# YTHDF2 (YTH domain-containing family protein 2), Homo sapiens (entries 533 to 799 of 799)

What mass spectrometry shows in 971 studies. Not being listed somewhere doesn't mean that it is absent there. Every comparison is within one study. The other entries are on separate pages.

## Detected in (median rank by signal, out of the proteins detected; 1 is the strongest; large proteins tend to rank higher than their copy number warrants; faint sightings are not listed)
medulloblastoma tumor	rank 3700 of 8300 (1 study)
T2 cells	rank 2800 of 4700 (1 study)
myotubes	rank 2800 of 4800 (1 study)
RC-K8 cells	rank 3600 of 7800 (1 study)
fibroblasts	rank 3100 of 5700 (6 studies, 1200 to 5000)
coronary artery smooth muscle cells	rank 2500 of 3800 (1 study)
intestinal epithelial cell monolayers	rank 3100 of 5500 (1 study)
gingival fibroblasts (Homo sapiens with Human alphaherpesvirus 1)	rank 3000 of 5200 (1 study)
bladder cancer cell lines	rank 2900 of 4900 (1 study)
placenta barrier model	rank 3500 of 7000 (1 study)
DU145 cells	rank 3300 of 6200 (2 studies, 2900 to 3700)
urothelial tumor cells	rank 2600 of 3700 (1 study)
QBI-293 cells	rank 3500 of 7000 (1 study)
MDA-MB-231-LM2 cells	rank 3200 of 5600 (1 study)
Hs 578T cells	rank 3200 of 5600 (2 studies, 3100 to 3300)
HCCLM3 cells	rank 3300 of 5800 (1 study)
OKF6/TERT1 cells	rank 2800 of 4100 (1 study)
breast	rank 3400 of 5900 (1 study)
TT cells	rank 4000 of 8100 (1 study)
prostate cancer organoids	rank 3700 of 7100 (1 study)
leukemic stem/progenitor cells	rank 3900 of 7800 (1 study)
mobilized peripheral blood CD34+ cells	rank 4000 of 8300 (1 study)
left ventricle	rank 3700 of 6700 (2 studies, 3600 to 3800)
peripheral blood leukemia cells	rank 3400 of 5600 (3 studies, 3400 to 3600)
COR-L24 cells	rank 4200 of 8500 (1 study)
craniopharyngioma	rank 3300 of 5300 (1 study)
oral squamous cell carcinoma	rank 3100 of 4600 (1 study)
cultured adipocytes	rank 3500 of 6000 (1 study)
pancreatic stellate cells	rank 3000 of 4200 (1 study)
hippocampus	rank 3300 of 5300 (1 study)
CA1 region of hippocampus	rank 3300 of 5300 (1 study)
cervical squamous cell carcinoma cells	rank 3700 of 6300 (1 study)
iPSC-derived astrocytes	rank 3800 of 6900 (3 studies, 2700 to 4000)
induced hepatocytes	rank 3600 of 5900 (1 study)
brain	rank 3500 of 5700 (2 studies, 3000 to 4100)
Caco-2 cells	rank 3400 of 5200 (3 studies, 1500 to 3500)
peripheral blood AML blasts	rank 3500 of 5500 (1 study)
jejunal enterocytes	rank 3700 of 6200 (1 study)
A549 cells (Homo sapiens with Human adenovirus C serotype 5)	rank 3600 of 5600 (1 study)
perirhinal cortex	rank 3400 of 4900 (1 study)
NCI-H292 cells	rank 3800 of 6000 (1 study)
cultured breast cell line	rank 4100 of 6900 (1 study)
PEO1 cells	rank 3900 of 6300 (1 study)
liver	rank 4200 of 7000 (3 studies, 2400 to 4300)
pancreatic neuroendocrine neoplasm	rank 4200 of 7000 (1 study)
kidney cortex	rank 3900 of 6200 (1 study)
colon goblet cells	rank 4100 of 6800 (1 study)
soleus muscle	rank 3800 of 5800 (1 study)
intestinal organoid monolayers (Homo sapiens with microbial community)	rank 4000 of 6300 (1 study)
mesangial cells	rank 4200 of 6800 (1 study)
vertebra	rank 3900 of 5700 (1 study)
cancer-associated fibroblasts	rank 4200 of 6700 (2 studies, 3500 to 4900)
prefrontal cortex	rank 4700 of 8500 (1 study)
choroid plexus organoids	rank 4100 of 6300 (1 study)
thoracic aorta	rank 4300 of 6800 (1 study)
pancreas	rank 4400 of 6400 (1 study)
iPSC-derived macrophages	rank 4700 of 7200 (2 studies, 3000 to 6300)
transplanted colon organoids	rank 4500 of 6700 (1 study)
exocrine pancreas	rank 4700 of 6700 (1 study)

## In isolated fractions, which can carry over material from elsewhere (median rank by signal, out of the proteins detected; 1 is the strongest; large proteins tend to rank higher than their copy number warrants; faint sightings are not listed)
HEK293F cells, sucrose cushion pellet	rank 130 of 2000 (1 study)
MDS-L cells, nucleus	rank 300 of 2400 (1 study)
HEK293T cells, gel filtration complex fractions	rank 280 of 1500 (1 study)
apoptotic bodies, extracellular vesicles	rank 480 of 2200 (1 study)
HEK293 cells, polysome fractions 11-20	rank 510 of 2300 (1 study)
HEK293F cells, cytoplasm	rank 840 of 5700 (1 study)
SHEP21N cells, membranes	rank 710 of 3200 (1 study)
HEK293F cells, cytosol	rank 700 of 2900 (1 study)
K562 cells, NP-40-soluble fraction	rank 1100 of 5400 (1 study)
HEK293 cells, polysome fractions 9-10	rank 780 of 2900 (1 study)
HCT116 cells, membranes	rank 890 of 3800 (1 study)
MCF7 cells, extracellular vesicles	rank 750 of 2600 (1 study)
HEK293 cells, Sarkosyl-soluble fraction	rank 840 of 3300 (1 study)
HEK293T cells, microsomes	rank 1200 of 6400 (1 study)
BLaER1 cells, chromatin	rank 1000 of 4800 (1 study)
fibroblasts, organelles (Homo sapiens with Murine respirovirus)	rank 1300 of 6700 (1 study)
fibroblasts, organelles	rank 1300 of 6700 (1 study)
HEK293T cells, REEP5-positive ER membrane vesicles	rank 980 of 3700 (1 study)
rhabdomyosarcoma cells, membranes	rank 1100 of 4500 (1 study)
Huh7 cells, cytoplasm	rank 1300 of 5700 (1 study)
HEK293 cells, cytosol	rank 1000 of 3500 (1 study)
naive pluripotent stem cells, chromatin	rank 1500 of 5600 (1 study)
Jurkat cells, extracellular vesicles	rank 1400 of 4600 (1 study)
LS1034 cells, culture medium	rank 1600 of 5700 (1 study)
IMR-90 cells, insoluble fraction	rank 1900 of 7300 (1 study)
LAPC-4 cells, extracellular vesicles	rank 1700 of 5600 (1 study)

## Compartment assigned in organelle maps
nucleus	U2OS cells, THP-1 cells

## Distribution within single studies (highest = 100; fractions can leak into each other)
induced pluripotent stem cells 100, embryoid bodies 82, foreskin fibroblasts 53
UT-7 cells 100, U-937 cells 67, Mono-Mac-6 cells 61, RS4;11 cells 60, down to ML-2 cells 26
KYSE-270 cells 100, SU.86.86 cells 84, TT cells 37, COR-L24 cells 36
HEK293T cells 100, HCT116 cells 84, RPE1 cells 66, U2OS cells 57
BLM cells 100, K562 cells 92, SK-MEL-2 cells 88, Jurkat cells 76, down to MCF7 cells 46
PANC-1 cells 100, MIA PaCa-2 cells 67, AsPC-1 cells 63, SW1990 cells 42, down to HPAC cells 31
NCI-H23 cells culture medium 100, NCI-H1437 cells culture medium 59, NCI-H1975 cells culture medium 41
A2780 cells 100, JHOC-5 cells 96, OVSAHO cells 90, ES-2 cells 80, down to CaOV3 cells 46
fractions of MDA-MB-231 cells: large extracellular vesicles 100, motile vesicles 37, blebbisomes 26, small extracellular vesicles 18

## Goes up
NS1 G184R vs NS1 G184 virus (F103/M106 background) [human A549 cells]: 1.9-fold (n=6)
EBV infection (2 days) vs uninfected [primary B cells isolated from human peripheral blood and cultured]: 2.4-fold (n=3)
EBV infection (4 days) vs uninfected [primary B cells isolated from human peripheral blood and cultured]: 2-fold (n=3)
EBV infection (7 days) vs uninfected [primary B cells isolated from human peripheral blood and cultured]: 1.8-fold (n=3)
EBV infection (14 days) vs uninfected [primary B cells isolated from human peripheral blood and cultured]: 1.7-fold (n=3)
EBV infection (28 days) vs uninfected [primary B cells isolated from human peripheral blood and cultured]: 1.4-fold (n=3)
TNFa-mix vs untreated [human Caco-2 cells]: 1.6-fold (n=6)
48 h after BCR stimulation vs before stimulation [primary chronic lymphocytic leukemia B cells from peripheral blood of patients, cultured ex vivo]: 2.2-fold (n=6)
96 h after BCR stimulation vs before stimulation [primary chronic lymphocytic leukemia B cells from peripheral blood of patients, cultured ex vivo]: 1.8-fold (n=6)
active eosinophilic esophagitis vs controls without active disease [esophageal biopsies from people]: 1.9-fold (n=15)
high-irradiance red light vs dark control [human HaCaT keratinocytes]: quantified only in red light (n=4)
CSC-enriched spheroids in serum-free 3D culture vs adherent parental cells in serum-containing medium [human HCT116 colorectal cancer cells]: 1.5-fold (n=3)
Httex1 72Q vs Httex1 16Q [urea-soluble insoluble fraction of human HEK293 cells transfected with huntingtin exon 1 constructs]: 19-fold (n=3)
Httex1 72Q-GFP vs GFP alone [urea-soluble insoluble fraction of human HEK293 cells transfected with huntingtin exon 1 constructs]: 36-fold (n=3)
HCMV infection (72 h) vs mock, in wild-type cells [human HFF-1 foreskin fibroblasts]: 1.7-fold (n=4)
HCMV infection (72 h) vs mock, in ZAP knockout cells [human HFF-1 foreskin fibroblasts]: 2-fold (n=4)
day 1 vs day 0 of neuronal differentiation [H9 human embryonic stem cells differentiating into induced neurons by NGN2 induction]: 1.3-fold (n=2)
day 8 vs day 0 of neuronal differentiation [H9 human embryonic stem cells differentiating into induced neurons by NGN2 induction]: 1.6-fold (n=2)
day 10 vs day 0 of neuronal differentiation [H9 human embryonic stem cells differentiating into induced neurons by NGN2 induction]: 1.5-fold (n=2)
iPSC 201B7 vs parental dermal fibroblasts [human induced pluripotent stem cells 201B7 vs human dermal fibroblasts HDF1388 in culture]: 2.4-fold (n=3)
hepatocellular carcinoma tumor vs adjacent non-tumor tissue [liver tissue from patients with hepatocellular carcinoma]: 2.6-fold (n=124)
hepatocellular carcinoma tumor vs matched adjacent non-tumor tissue [liver tissue of hepatocellular carcinoma patients]: 2.1-fold (n=8)
lung tumor vs normal tumor-adjacent tissue [lung tissue of non-small cell lung cancer patients]: 1.6-fold (n=25)
large cell neuroendocrine carcinoma vs adenocarcinoma [early-stage non-small cell lung cancer tumours]: 1.3-fold (n=10)
classical Hodgkin lymphoma cells vs germinal centre B cells [laser-microdissected cells from FFPE lymph node tissue of a patient with composite lymphoma]: 2.7-fold (n=4, technical repeats)
classical Hodgkin lymphoma cells vs small lymphocytic lymphoma cells [laser-microdissected cells from FFPE lymph node tissue of a patient with composite lymphoma]: 4.6-fold (n=4, technical repeats)
stimulation (anti-CD3/CD28, IL-12, IL-18, 18 h) vs IL-2 only [IL-2 expanded human MAIT cells isolated from blood and cultured]: 1.8-fold (n=4)
100 nM crenolanib vs DMSO control [extracellular vesicles secreted by human MOLM-14 acute myeloid leukemia cells]: 1.3-fold (n=3)
miR-143 mimic vs scrambled control miRNA [primary human retinal endothelial cells]: 2.2-fold (n=4)
12 h after enzymatic dissociation vs undissociated monolayer [human induced pluripotent stem cell-derived retinal pigment epithelium monolayers]: 1.4-fold (n=3)
48 h after enzymatic dissociation vs undissociated monolayer [human induced pluripotent stem cell-derived retinal pigment epithelium monolayers]: 1.6-fold (n=3)

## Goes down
6 Gy irradiation (48 h) vs untreated, in PBRM1 knockout cells [human 1BR3-hTERT immortalized fibroblasts]: 1.4-fold (n=2)
PR8 virus with NS1 F103/M106 infection vs mock [human A549 cells]: 2.2-fold (n=6)
prototypic OROV BeAn infection vs mock [brain organoids derived from human induced pluripotent stem cells]: 4-fold (n=3)
novel reassortant OROV infection vs mock [brain organoids derived from human induced pluripotent stem cells]: 5.2-fold (n=3)
TWS119 (7 µmol/L) vs DMSO [chronically stimulated human primary CD8+ T cells expanded in culture]: 2.7-fold (n=3)
day 70 vs day 0 of differentiation [human cerebral organoids derived from stem cells]: 1.4-fold (n=4)
day 120 vs day 0 of differentiation [human cerebral organoids derived from stem cells]: 1.6-fold (n=4)
differentiated cells vs stem cells [differentiated epithelial cells of human colon organoids grown in vitro vs stem cells of human colon organoids grown in vitro]: 1.6-fold (n=3)
cortical organoids (IDMA medium) vs undifferentiated iPSCs [10-week cortical organoids differentiated from human induced pluripotent stem cells vs human induced pluripotent stem cells (UCLiOO017-A-1 line)]: 1.9-fold (n=3)
cortical organoids (BrainPhys medium) vs undifferentiated iPSCs [10-week cortical organoids differentiated from human induced pluripotent stem cells vs human induced pluripotent stem cells (UCLiOO017-A-1 line)]: 5.1-fold (n=3)
30 days of differentiation vs undifferentiated stem cells [human neocortex-derived neuroepithelial stem cell cultures]: 2.4-fold (n=3)
60 days of differentiation vs undifferentiated stem cells [human neocortex-derived neuroepithelial stem cell cultures]: 4.5-fold (n=3)
90 days of differentiation vs undifferentiated stem cells [human neocortex-derived neuroepithelial stem cell cultures]: 3.5-fold (n=3)
120 days of differentiation vs undifferentiated stem cells [human neocortex-derived neuroepithelial stem cell cultures]: 2.6-fold (n=2)
embryoid body differentiation vs undifferentiated stem cells [embryoid bodies differentiated from human H9 embryonic stem cells vs human H9 embryonic stem cells]: 1.4-fold (n=3)
embryoid body differentiation vs undifferentiated stem cells [embryoid bodies differentiated from human HS980 embryonic stem cells vs human HS980 embryonic stem cells]: 1.5-fold (n=3)
orthochromatic stage vs polychromatophilic stage [FACS-sorted erythroid cells from in vitro differentiation of human CD34+ hematopoietic stem and progenitor cells]: 2-fold (n=4)
neoplastic parenchyma vs histologically healthy acinar parenchyma [microdissected parenchymal regions of pancreas from pancreatic ductal adenocarcinoma patients]: 11-fold (n=9)
MRPS27 knockout vs wild type [human HEK293 cells]: 2-fold (n=4)
MRPS31 knockout vs wild type [human HEK293 cells]: 1.5-fold (n=4)
day 11 vs day 7 of culture [human hematopoietic stem cells cultured ex vivo]: 1.6-fold (n=4)
day 12 of hepatogenic differentiation vs day 0 undifferentiated [human induced pluripotent stem cells undergoing hepatogenic differentiation]: 6.2-fold (n=4)
day 12 of HC3X differentiation vs day 0 undifferentiated [human induced pluripotent stem cells undergoing hepatogenic differentiation]: 13-fold (n=4)
day 20 of HC3X differentiation vs day 0 undifferentiated [human induced pluripotent stem cells undergoing hepatogenic differentiation]: 12-fold (n=4)
MVA infection (8 h) vs mock-infected [human HFFF-TERT telomerase-immortalised foreskin fibroblasts]: 1.5-fold (n=2)
MVA infection (12 h) vs mock-infected [human HFFF-TERT telomerase-immortalised foreskin fibroblasts]: 1.7-fold (n=2)
MVA infection (18 h) vs mock-infected [human HFFF-TERT telomerase-immortalised foreskin fibroblasts]: 2.3-fold (n=2)
MVA infection with cytosine arabinoside (18 h) vs mock-infected [human HFFF-TERT telomerase-immortalised foreskin fibroblasts]: 1.5-fold (n=2)
venetoclax-azacitidine resistant subline vs parental [human HL-60 acute myeloid leukemia cells]: 1.6-fold (n=4)
Torin2 (24 h) vs DMSO [human HMC3 microglial cells]: 1.5-fold (n=3)
ionizing radiation-induced senescence vs proliferating cells [human hTERT RPE-1 retinal pigment epithelial cells]: 2-fold (n=4)
day 7 vs day 0 of differentiation [human imBMEP-A immortalized bone marrow erythroid progenitor cells]: 5.6-fold (n=8)
induced hepatocytes vs iPSCs, both control [induced hepatocytes differentiated from human iPSCs in culture vs human induced pluripotent stem cells]: 2.2-fold (n=5)
Ngn2-induced neurons (18 days) vs hiPSCs [human hiPSC-derived Ngn2-induced neurons vs human hiPSCs]: 2.8-fold (n=2)
day 6 vs day 0 of neuronal differentiation [H9 human embryonic stem cells differentiating into induced neurons by NGN2 induction]: 1.3-fold (n=2)
9 days of differentiation vs undifferentiated iPSCs [human iPSC-derived NGN2-induced glial-free excitatory neurons (igNeurons) differentiated from iPSCs]: 2.2-fold (n=3)
day 40 neurons vs undifferentiated iPSCs [human iPSC-derived NGN2-induced glial-free excitatory neurons (igNeurons) differentiated from iPSCs]: 4-fold (n=3)
day 7 of neuronal induction vs undifferentiated iPSCs [human iPSC-derived cells carrying doxycycline-inducible NGN2, cultured feeder-free]: 2.5-fold (n=3)
day 14 of neuronal induction vs undifferentiated iPSCs [human iPSC-derived cells carrying doxycycline-inducible NGN2, cultured feeder-free]: 3.7-fold (n=3)
day 17 of differentiation vs day 0 [human induced pluripotent stem cells differentiated into keratinocytes in culture]: 2.7-fold (n=5)
day 3 of neuronal differentiation vs undifferentiated iPSCs [human KOLF2.1J iPSCs differentiated into neurons in culture]: 1.7-fold (n=5)
day 7 of neuronal differentiation vs undifferentiated iPSCs [human KOLF2.1J iPSCs differentiated into neurons in culture]: 2-fold (n=5)
day 10 of neuronal differentiation vs undifferentiated iPSCs [human KOLF2.1J iPSCs differentiated into neurons in culture]: 2.2-fold (n=5)
day 14 of neuronal differentiation vs undifferentiated iPSCs [human KOLF2.1J iPSCs differentiated into neurons in culture]: 2.7-fold (n=5); this study has 2 more such comparisons
day 5 vs day 0 of doxycycline-induced NGN3 differentiation [human NGN3-inducible iPSC-derived neurons (NGN3m line) differentiated in culture]: 2.9-fold (n=3)
day 5 vs day 3 of doxycycline-induced NGN3 differentiation [human NGN3-inducible iPSC-derived neurons (NGN3m line) differentiated in culture]: 2.1-fold (n=3)
H1N1 (MOI 5, 5 days) vs mock infection [human iPSC-derived (KOLF2.1J) neurons differentiated for 21 days]: 1.8-fold (n=3)
HSV-1 (MOI 0.1, 5 days) vs mock infection [human iPSC-derived (KOLF2.1J) neurons differentiated for 21 days]: 3.9-fold (n=3)
HSV-1 (MOI 1, 5 days) vs mock infection [human iPSC-derived (KOLF2.1J) neurons differentiated for 21 days]: 2.8-fold (n=3)
day 7 of differentiation vs day 0 iPSCs [human Ff-I01 iPSCs differentiated into hepatocyte-like cells in 2D culture]: 2.4-fold (n=3)
day 9 of differentiation vs day 0 iPSCs [human Ff-I01 iPSCs differentiated into hepatocyte-like cells in 2D culture]: 2.2-fold (n=3)
day 11 of differentiation vs day 0 iPSCs [human Ff-I01 iPSCs differentiated into hepatocyte-like cells in 2D culture]: 2.9-fold (n=3)
day 13 of differentiation vs day 0 iPSCs [human Ff-I01 iPSCs differentiated into hepatocyte-like cells in 2D culture]: 4.1-fold (n=3); this study has 2 more such comparisons
apical-out suspension culture vs Matrigel culture, both in differentiation medium for 6 days [human jejunal enteroids derived from adult stem cells]: 1.6-fold (n=4)
PMA vs untreated, in SNORD127-inactivated cells [human K562 cells with SNORD127 gene inactivated]: 1.8-fold (n=3)
differentiation day 1 (24 h) vs proliferating myoblasts (day -1) [immortalized human KM155C25 skeletal muscle satellite cells]: 1.4-fold (n=3)
differentiation day 4 (96 h) vs proliferating myoblasts (day -1) [immortalized human KM155C25 skeletal muscle satellite cells]: 1.5-fold (n=3)
compound T (48 h) vs DMSO [human LNCaP cells]: 1.7-fold (n=3)
day 15 of differentiation vs day 0, wild type [human LUHMES cells differentiated towards neurons in culture]: 2.1-fold (n=3)
STARD7 shRNA knockdown vs control shRNA [human MCF7 breast cancer cells]: 1.5-fold (n=3)
CD44 siRNA knockdown vs control [human MDA-MB-231 breast cancer cells]: 1.3-fold (n=3)
palbociclib (7 days) vs DMSO, in serum-containing medium [human MDA-MB-231 breast cancer cells]: 1.9-fold (n=2)
palbociclib (7 days) vs DMSO, serum-free medium for the last 24 h [human MDA-MB-231 breast cancer cells]: 1.5-fold (n=3)
palbociclib (7 days) vs DMSO [serum-free culture medium of human MDA-MB-231 breast cancer cells]: 1.3-fold (n=3)
actinomycin D (18 h) vs untreated [human MDA-MB-231 breast cancer cells]: 1.9-fold (n=5)
100 nM crenolanib vs DMSO control [human MOLM-14 acute myeloid leukemia cells]: 1.5-fold (n=3)
crenolanib plus HPI-1 combination vs DMSO control [human MOLM-14 acute myeloid leukemia cells]: 1.4-fold (n=3)
day 10 vs day 1 of differentiation, with IGF1 [primary human myotubes differentiated in culture from skeletal muscle myoblasts in serum-free medium]: 1.6-fold (n=4)
RMC-7977 (168 h) vs DMSO [human PANC-1 pancreatic cancer cells]: 1.7-fold (n=3)
day 59 duct-like organoids vs day 13 pancreatic progenitors [pancreatic cells differentiated in vitro from human embryonic stem cell line HUES8]: 1.4-fold (n=3)
500 nM brequinar (7 days) vs DMSO [human PaTu-8902 pancreatic cancer cells]: 1.4-fold (n=3)
5 uM brequinar (7 days) vs DMSO [human PaTu-8902 pancreatic cancer cells]: 1.4-fold (n=3)
5 uM brequinar (24 h) vs DMSO [human PaTu-8988T pancreatic cancer cells]: 1.9-fold (n=3)
day 3 vs day 0 of neuronal induction, 2D culture [human ReNcell neural stem cells differentiated into neurons]: 2.1-fold (n=2)
day 8 vs day 0 of neuronal induction, 2D culture [human ReNcell neural stem cells differentiated into neurons]: 2.4-fold (n=2)
day 18 vs day 0 of neuronal induction, 2D culture [human ReNcell neural stem cells differentiated into neurons]: 2.7-fold (n=2)
day 8 vs day 0 of neuronal induction, 3D culture [human ReNcell neural stem cells differentiated into neurons]: 2.4-fold (n=2)
day 18 vs day 0 of neuronal induction, 3D culture [human ReNcell neural stem cells differentiated into neurons]: 2.5-fold (n=2)
retinoic acid in 10% FBS for 6 days vs undifferentiated [human SH-SY5Y neuroblastoma cells]: 1.9-fold (n=3)
retinoic acid then retinoic acid plus TPA in 10% FBS for 6 days vs undifferentiated [human SH-SY5Y neuroblastoma cells]: 1.9-fold (n=3)
retinoic acid in 3% FBS for 6 days vs undifferentiated [human SH-SY5Y neuroblastoma cells]: 1.6-fold (n=3)
retinoic acid then retinoic acid plus TPA in 3% FBS for 6 days vs undifferentiated [human SH-SY5Y neuroblastoma cells]: 1.5-fold (n=3)
hypoxia vs normoxia, both at pH 6.4 [human SW1222 colorectal cancer cells]: 1.7-fold (n=3)
Semliki Forest virus infection vs mock [human THP-1 cells]: 1.7-fold (n=4)
MVA infection (12 h) vs mock-infected (12 h) [PMA-differentiated human THP-1 macrophages]: 1.7-fold (n=2)
MVA infection with cytosine arabinoside (12 h) vs mock-infected (12 h) [PMA-differentiated human THP-1 macrophages]: 1.5-fold (n=2)
PMA-differentiated M0 macrophages vs undifferentiated THP-1 monocytes [PMA-differentiated human THP-1 macrophages vs human THP-1 cells]: 1.6-fold (n=3)
lytic reactivation vs latent, both UV-crosslinked [XRNAX interphase extracts from KSHV-infected human TREx-BCBL1-RTA cells]: quantified only in latent UV (n=2)
DON plus prostratin vs untreated [human U937 promonocytic cells]: 1.3-fold (n=3)
aging vs control [human WI-38 fibroblast cells]: 2-fold

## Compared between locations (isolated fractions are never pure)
immune-enriched vs tumor-enriched cellular neighborhood [archival FFPE triple-negative breast cancer tissue, laser-microdissected cellular neighborhoods]: 3.4-fold lower (n=4)
nucleus vs cytosol, resting cells [Homo sapiens CD4+ T cells]: 1.6-fold lower (n=3)
nucleus vs cytoplasm in mock-infected cells [Homo sapiens cultured cells]: 1.5-fold higher (n=4)
embryonic stem cells vs foreskin fibroblasts [Homo sapiens]: 1.7-fold higher (n=3)
fibroblasts vs embryonic stem cells [Homo sapiens]: 1.7-fold lower (n=3)
fibroblasts vs iPSCs [Homo sapiens]: 1.9-fold lower (n=3)
foreskin fibroblasts vs H9 embryonic stem cells [Homo sapiens]: 1.6-fold lower (n=3)
foreskin fibroblasts vs HS980 embryonic stem cells [Homo sapiens]: 1.6-fold lower (n=3)
nuclear vs cytoplasmic fraction, mock-infected [Homo sapiens foreskin fibroblasts]: 2.9-fold lower (n=3)
nuclear fraction vs cytoplasmic fraction [Homo sapiens HEK293F cells]: 2.1-fold lower (n=4)
HT-29 cells vs iPSCs [Homo sapiens]: 1.7-fold lower (n=3)
HUVECs vs iPSCs [Homo sapiens]: 1.7-fold lower (n=3)
neurites vs somata, wild-type ZNF804A [Homo sapiens iPSC-derived cortical neurons]: 3-fold lower (n=5)
100,000 g pellet vs 10,000 g pellet [extracellular vesicles from conditioned medium of human Jurkat cells]: 2.4-fold lower (n=3)
liver sinusoidal endothelial cells vs hepatocytes [Homo sapiens]: 2.4-fold higher (n=3)
MoVes vs small EVs [extracellular vesicles from human MDA-MB-231 breast cancer cells]: 2.1-fold higher (n=3)
nucleus vs cytosol [human neural stem cells]: 1.8-fold lower (n=4)

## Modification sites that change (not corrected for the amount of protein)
K193 acetylation (Q9Y5A9): HDAC3 knockout with catalytically inactive HDAC3 vs wild type [human HAP1 cells]: 1.5-fold higher (n=3)
S196 phosphorylation (Q9Y5A9): 10% serum (10 min) vs untreated [human DLD-1 cells]: 4-fold higher (n=4)
S2 phosphorylation (Q9Y5A9): 10% serum (10 min) vs untreated [human HaCaT cells]: 1.9-fold lower (n=4)
S2 phosphorylation (Q9Y5A9): activation for 18 h vs unstimulated [human Jurkat T cells]: 2.6-fold lower (n=3)
S2 phosphorylation (Q9Y5A9): 10% serum (10 min) vs untreated [human MIA PaCa-2 cells]: 1.6-fold lower (n=4)
S2 phosphorylation (Q9Y5A9): USP7 inhibitor (4 h) vs untreated [human retinal pigment epithelial cells]: 1.5-fold higher (n=2)
S2 phosphorylation (Q9Y5A9): okadaic acid vs untreated [human retinal pigment epithelial cells]: 1.7-fold higher (n=3)
S2 phosphorylation (Q9Y5A9): hypoxia and glucose deprivation vs normoxia and glucose-replete [human T24 bladder cancer cells]: 3.8-fold higher (n=3)
S22 phosphorylation (Q9Y5A9): 30 min anti-IgM stimulation vs unstimulated, both with DMSO solvent [human BL-2 Burkitt lymphoma cells]: 1.3-fold higher (n=2)
S22 phosphorylation (Q9Y5A9): vvDD-IL2 vaccinia virus infection vs mock [human PANC-1 pancreatic carcinoma cells]: 1.5-fold lower (n=4)
S39 phosphorylation (Q9Y5A9): hypoxia and glucose deprivation vs normoxia and glucose-replete [human 5637 bladder cancer cells]: 2.6-fold lower (n=3)
S39 phosphorylation (Q9Y5A9): 30 min anti-IgM stimulation vs unstimulated, both with DMSO solvent [human BL-2 Burkitt lymphoma cells]: 1.6-fold higher (n=2)
S39 phosphorylation (Q9Y5A9): 10% serum (10 min) vs untreated [human DLD-1 cells]: 5.3-fold higher (n=4)
S39 phosphorylation (Q9Y5A9): MRTX1257 (24 h) vs DMSO [human NCI-H358 lung cancer cells]: 1.5-fold lower (n=4)
S39 phosphorylation (Q9Y5A9): MRTX1257 (24 h) vs DMSO [human MIA PaCa-2 pancreatic cancer cells]: 1.4-fold lower (n=4)
S39 phosphorylation (Q9Y5A9): 10% serum (10 min) vs untreated [human ML-1 cells]: 6.1-fold higher (n=4)
S39 phosphorylation (Q9Y5A9): okadaic acid vs untreated [human retinal pigment epithelial cells]: 1.5-fold higher (n=3)
S39 phosphorylation (Q9Y5A9): DYRK1B-SFB overexpression (doxycycline, 36 h) vs DYRK1B control line [human RPE1 epithelial cells]: 2.3-fold lower (n=2)
S39 phosphorylation (Q9Y5A9): DYRK1A(WT)-SFB overexpression vs parental [human RPE-1 retinal pigment epithelial cells]: 1.5-fold lower (n=4)
S39 phosphorylation (Q9Y5A9): kinase-dead DYRK1A(K188R)-SFB vs wild-type DYRK1A-SFB overexpression [human RPE-1 retinal pigment epithelial cells]: 2.4-fold higher (n=4)
S39 phosphorylation (Q9Y5A9): MRTX1257 (24 h) vs DMSO [human SW837 colorectal cancer cells]: 1.4-fold lower (n=4)
S39 phosphorylation (Q9Y5A9): MRTX1257 (72 h) vs DMSO [human SW837 colorectal cancer cells]: 1.3-fold lower (n=4)
S394 phosphorylation (Q9Y5A9): 30 min anti-IgM stimulation vs unstimulated, both with DMSO solvent [human BL-2 Burkitt lymphoma cells]: 2.6-fold higher (n=2)
S394 phosphorylation (Q9Y5A9): 10% serum (10 min) vs untreated [human cardiac myocytes (HCM) in culture]: 8.8-fold higher (n=4)
S394 phosphorylation (Q9Y5A9): Prostetin (250 nM, 1 h) vs DMSO, both stimulated with bFGF [human D425 medulloblastoma cells]: 1.7-fold lower (n=3)
S394 phosphorylation (Q9Y5A9): cisplatin for 24 h vs untreated, V5 control cells [human OVCAR5 ovarian cancer cells]: 3-fold higher (n=4)
S394 phosphorylation (Q9Y5A9): USP7 inhibitor (4 h) vs untreated [human retinal pigment epithelial cells]: 1.5-fold higher (n=2)
S394 phosphorylation (Q9Y5A9): DYRK1B-SFB overexpression (doxycycline, 36 h) vs DYRK1B control line [human RPE1 epithelial cells]: 1.6-fold higher (n=2)
S5 phosphorylation (Q9Y5A9): activation for 6 h vs unstimulated [human Jurkat T cells]: 2.3-fold lower (n=3)
S5 phosphorylation (Q9Y5A9): activation for 18 h vs unstimulated [human Jurkat T cells]: 3-fold lower (n=3)
S5 phosphorylation (Q9Y5A9): USP7 inhibitor (4 h) vs untreated [human retinal pigment epithelial cells]: 1.6-fold higher (n=2)
S5 phosphorylation (Q9Y5A9): okadaic acid vs untreated [human retinal pigment epithelial cells]: 6.2-fold higher (n=3)
Y37 phosphorylation (Q9Y5A9): 30 min anti-IgM stimulation vs unstimulated, both with DMSO solvent [human BL-2 Burkitt lymphoma cells]: 1.5-fold higher (n=2)
Y37 phosphorylation (Q9Y5A9): kinase-dead DYRK1A(K188R)-SFB vs wild-type DYRK1A-SFB overexpression [human RPE-1 retinal pigment epithelial cells]: 2.2-fold higher (n=4)